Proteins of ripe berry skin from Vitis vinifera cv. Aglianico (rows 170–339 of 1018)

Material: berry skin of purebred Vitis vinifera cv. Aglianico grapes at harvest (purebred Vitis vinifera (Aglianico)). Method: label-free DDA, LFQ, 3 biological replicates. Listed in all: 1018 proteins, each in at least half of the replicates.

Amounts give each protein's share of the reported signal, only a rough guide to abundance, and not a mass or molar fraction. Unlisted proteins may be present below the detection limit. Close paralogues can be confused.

gene_name,protein_name,abundance (%)
VIT_14s0006g02240,2-hydroxyacyl-CoA lyase,0.13
VIT_17s0000g03310,"Stromal 70 kDa heat shock-related protein, chloroplastic",0.13
VIT_04s0044g01750,Thioredoxin reductase,0.13
PIP2-2,Putative aquaporin PIP2-2,0.13
VIT_19s0014g04660,NAD(P)H dehydrogenase (quinone),0.13
VIT_06s0004g04060,Glutelin type-D 1,0.13
VIT_07s0104g00420,Dienelactone hydrolase domain-containing protein,0.13
VITISV_007438,Proteasome subunit alpha type,0.13
VIT_04s0023g02050,inorganic diphosphatase,0.13
VIT_17s0000g04910,beta-aspartyl-peptidase,0.12
VIT_14s0066g01550,aldehyde dehydrogenase (NAD(+)),0.12
VIT_04s0023g01300,Xaa-Pro aminopeptidase,0.12
VIT_00s0904g00010,16 kDa subunit of oxygen evolving system of photosystem II,0.12
VIT_02s0087g00400,Pectin acetylesterase,0.12
grip32,Putative ripening-related protein,0.12
VIT_06s0004g03550,L-ascorbate peroxidase,0.12
VIT_12s0028g02180,phosphoenolpyruvate carboxylase,0.12
VIT_17s0000g00160,glycine--tRNA ligase,0.12
VIT_08s0058g00570,Macrophage migration inhibitory factor-like,0.12
VIT_12s0059g01060,Fatty acid hydroperoxide lyase 1,0.12
VIT_17s0000g01540,Translation elongation factor EF1B beta/delta subunit guanine nucleotide exchange domain-containing protein,0.12
VIT_15s0046g03670,Malic enzyme,0.12
VIT_18s0001g07240,14-3-3 domain-containing protein,0.11
VIT_03s0017g01760,"Gamma aminobutyrate transaminase 3, chloroplastic",0.11
VIT_18s0001g12830,"mannan endo-1,4-beta-mannosidase",0.11
VITISV_000267,Aspartate aminotransferase,0.11
psaB,Photosystem I P700 chlorophyll a apoprotein A2,0.11
VIT_04s0044g01110,Alcohol dehydrogenase 1,0.11
VIT_11s0016g00900,aldehyde dehydrogenase (NAD(+)),0.11
VIT_06s0004g03890,Histone H4,0.11
VIT_06s0009g02790,dihydropyrimidinase,0.11
VIT_14s0108g00460,Uncharacterized protein,0.11
VIT_18s0001g06330,14-3-3-like protein,0.11
VIT_12s0034g01140,Basic blue protein,0.11
VIT_15s0021g00500,Malic enzyme,0.11
VIT_11s0016g04970,NADH-cytochrome b5 reductase,0.11
VIT_03s0088g00260,Serine carboxypeptidase-like 18,0.11
VIT_06s0009g02410,Elongation factor 1-beta 1,0.11
VITISV_036609,Dienelactone hydrolase domain-containing protein,0.1
VIT_12s0028g02340,Ketol-acid reductoisomerase,0.1
VITISV_030870,Annexin,0.1
F3H,"Naringenin,2-oxoglutarate 3-dioxygenase",0.1
VIT_12s0028g03380,ADP/ATP translocase,0.1
VIT_01s0011g05180,Bet v I/Major latex protein domain-containing protein,0.1
VIT_17s0000g05030,UDP-arabinopyranose mutase,0.1
VIT_09s0002g01800,Acetyltransferase component of pyruvate dehydrogenase complex,0.1
VIT_07s0005g03640,Dolichyl-diphosphooligosaccharide--protein glycosyltransferase subunit 2,0.1
VIT_18s0001g02740,"Photosystem II 22 kDa protein, chloroplastic",0.1
VIT_08s0040g00410,Proteasome subunit alpha type,0.1
VIT_03s0063g02450,Coatomer subunit gamma,0.1
VIT_10s0116g01480,dihydrolipoyllysine-residue succinyltransferase,0.1
GSVIVT00031140001,Small ribosomal subunit protein eS1y,0.099
VIT_12s0034g01860,Uncharacterized protein,0.099
VIT_09s0002g05600,ABC transporter domain-containing protein,0.099
VIT_07s0031g01740,"ATP synthase 24 kDa subunit, mitochondrial",0.099
VIT_17s0000g07640,Uncharacterized protein,0.099
VIT_06s0004g06610,Peptidyl-prolyl cis-trans isomerase,0.098
VIT_01s0150g00190,Uncharacterized protein,0.096
VIT_04s0079g00530,Isocitrate dehydrogenase,0.096
VIT_06s0004g08150,Trans-cinnamate 4-monooxygenase,0.096
VIT_11s0016g03070,Phosphotransferase,0.096
PPO2,Polyphenol_oxidase,0.096
VIT_00s2576g00010,Phosphoenolpyruvate carboxykinase (ATP),0.094
VIT_02s0025g03270,Uncharacterized protein,0.093
VIT_01s0127g00590,protein-disulfide reductase,0.093
VIT_13s0019g03860,"ATP synthase subunit d, mitochondrial",0.093
VIT_08s0040g01870,60S ribosomal protein L12,0.093
VIT_19s0014g01710,EF-hand domain-containing protein,0.093
VITISV_021756,PCI domain-containing protein,0.093
VIT_18s0001g09420,PRISE-like Rossmann-fold domain-containing protein,0.092
VIT_00s1995g00010,phosphoenolpyruvate carboxykinase (ATP),0.092
VIT_14s0066g00960,Glutaredoxin,0.091
VIT_18s0001g12730,"Gamma carbonic anhydrase 1, mitochondrial",0.091
VIT_15s0046g01760,Reticulon-like protein,0.091
VIT_19s0014g01420,14-3-3 domain-containing protein,0.09
VIT_18s0001g05720,14-3-3 domain-containing protein,0.09
VIT_04s0008g02460,Plasma membrane ATPase,0.089
VIT_04s0044g00020,Catalase,0.087
VIT_13s0158g00140,Sec16 Sec23-binding domain-containing protein,0.086
VIT_14s0006g03200,T-complex protein 1 subunit zeta 1,0.084
VIT_05s0094g01550,Guanosine nucleotide diphosphate dissociation inhibitor,0.084
VIT_06s0061g00270,"RuBisCO large subunit-binding protein subunit alpha, chloroplastic",0.083
VIT_10s0116g01540,Aminomethyltransferase,0.083
40N03_150,Pyruvate kinase,0.083
VIT_13s0064g00970,"ATP synthase subunit O, mitochondrial",0.081
VIT_11s0065g00320,Proteasome subunit beta,0.081
VIT_17s0000g09840,Adenosylhomocysteinase,0.08
VIT_18s0122g01320,Catalase,0.08
tamPAP-FB,Putative plastid lipid-associated protein,0.08
VIT_03s0038g03570,L-ascorbate oxidase-like,0.08
VIT_18s0001g01490,Uncharacterized protein,0.079
VIT_08s0007g07460,CCT-theta,0.079
VIT_14s0066g01340,Single-stranded DNA binding protein Ssb-like OB fold domain-containing protein,0.079
VIT_02s0025g00900,"6-phosphogluconate dehydrogenase, decarboxylating",0.079
ADH3,Alcohol dehydrogenase 3,0.078
VIT_09s0002g08480,Probable quinone oxidoreductase,0.078
VIT_05s0020g03180,"Photosystem I reaction center subunit II, chloroplastic",0.078
VITISV_007037,40S ribosomal protein S15a,0.078
VIT_03s0038g01440,Nucleoside phosphorylase domain-containing protein,0.077
VIT_06s0004g03190,Proteasome subunit beta,0.077
VIT_03s0097g00530,"Heat shock 70 kDa protein, mitochondrial",0.075
VIT_07s0104g01080,MPN domain-containing protein,0.075
VIT_05s0020g03450,40S ribosomal protein S18,0.075
VIT_18s0001g12760,Proteasome subunit alpha type,0.075
2KGR,Glyoxylate/hydroxypyruvate/pyruvate reductase 2KGR,0.075
VIT_10s0003g01520,60S ribosomal protein L11,0.075
VIT_19s0015g01090,Uncharacterized protein,0.075
VITISV_003816,60S acidic ribosomal protein P2B,0.074
VIT_03s0038g01780,"Triosephosphate isomerase, chloroplastic",0.074
VIT_05s0051g00720,acetyl-CoA C-acyltransferase,0.074
FAOMT,"Flavonoid 3',5'-methyltransferase",0.074
VIT_16s0100g01280,Cytochrome b5 heme-binding domain-containing protein,0.073
VIT_01s0010g02900,Proteasome subunit beta,0.072
VIT_00s0194g00030,Histidine kinase/HSP90-like ATPase domain-containing protein,0.072
VITISV_021989,"Malate dehydrogenase [NADP], chloroplastic",0.072
VIT_18s0122g00960,Glyceraldehyde-3-phosphate dehydrogenase,0.072
VIT_06s0004g04470,Heat shock cognate 70 kDa protein,0.072
VIT_17s0000g00400,"Mitochondrial phosphate carrier protein 3, mitochondrial",0.072
VITISV_038672,Glycosyltransferase,0.071
PsaN,Putative photosystem I reaction center subunit N,0.071
VITISV_008875,Coatomer subunit delta,0.07
VIT_00s0199g00170,cysteine desulfurase,0.07
VIT_17s0000g01730,adenylate kinase,0.07
VITISV_033255,Cysteine synthase,0.069
VIT_02s0025g00640,Reticulon-like protein,0.069
VIT_10s0042g00070,Proteasome subunit alpha type,0.069
VITISV_038357,Glycine cleavage system H protein,0.069
VIT_16s0013g00620,peptide-methionine (S)-S-oxide reductase,0.068
VIT_14s0068g01760,Uncharacterized protein,0.068
VIT_03s0038g01380,EF-hand domain-containing protein,0.068
VIT_00s0187g00340,Fumarylacetoacetase,0.068
VIT_15s0048g00900,Proteasome subunit beta,0.068
VIT_13s0067g02640,Alpha-galactosidase,0.067
PDC1,Pyruvate decarboxylase 1,0.067
A0A1Y0BWD7,Aquaporin TIP1-3,0.067
VIT_05s0077g01540,Bet v I/Major latex protein domain-containing protein,0.067
VIT_03s0063g02100,Dolichyl-diphosphooligosaccharide--protein glycosyltransferase 48 kDa subunit,0.066
VIT_16s0098g01200,Probable 6-phosphogluconolactonase,0.066
VIT_12s0028g03130,26S proteasome non-ATPase regulatory subunit 2 homolog,0.066
VIT_11s0016g03100,"3-hydroxyisobutyrate dehydrogenase-like 1, mitochondrial",0.066
VIT_19s0085g00880,Succinate-semialdehyde dehydrogenase,0.065
VIT_08s0056g00710,HIT domain-containing protein,0.064
VIT_11s0037g00180,"Leucine aminopeptidase 2, chloroplastic",0.064
VIT_17s0000g03040,T-complex protein 1 subunit delta,0.064
VIT_03s0038g04350,26S proteasome regulatory subunit S10B-like B,0.063
VIT_14s0060g02260,AAA+ ATPase domain-containing protein,0.062
VIT_18s0041g01900,Elongation factor 1-gamma,0.062
VIT_14s0068g00680,Glyceraldehyde-3-phosphate dehydrogenase,0.062
PFP-BETA,Pyrophosphate--fructose 6-phosphate 1-phosphotransferase subunit beta,0.062
VIT_18s0001g01640,UTP-monosaccharide-1-phosphate uridylyltransferase,0.062
VIT_16s0100g00300,Enoyl reductase (ER) domain-containing protein,0.062
VIT_17s0000g05800,Aldehyde dehydrogenase domain-containing protein,0.061
VIT_05s0020g04900,Ureidoglycolate hydrolase,0.061
VIT_14s0060g00550,ATP citrate synthase,0.06
VIT_13s0106g00790,Diphosphomevalonate decarboxylase,0.06
VIT_13s0064g01390,60S ribosomal protein L6,0.059
VIT_06s0004g08220,26S proteasome regulatory subunit 6B homolog,0.059
VIT_15s0046g02300,Cysteine synthase,0.059
VIT_17s0000g03870,Phosphatase PP2A regulatory subunit A/Splicing factor 3B subunit 1-like HEAT repeat domain-containing protein,0.059
VIT_14s0108g00010,Mitochondrial outer membrane protein porin of 34 kDa,0.059
VIT_15s0046g02040,CAAX prenyl protease,0.058
VIT_09s0002g01760,RNA helicase,0.058
VIT_13s0019g00250,Large ribosomal subunit protein uL23 N-terminal domain-containing protein,0.058
VIT_13s0047g01160,60S ribosomal protein L13,0.058
VIT_00s2851g00010,STI1 domain-containing protein,0.058
PIP1,Putative aquaporin,0.057
VIT_08s0007g04400,RNA helicase,0.057
petA,Cytochrome f,0.057
VIT_17s0000g03620,"20 kDa chaperonin, chloroplastic",0.057
VIT_02s0025g01410,Long-chain-fatty-acid--CoA ligase,0.057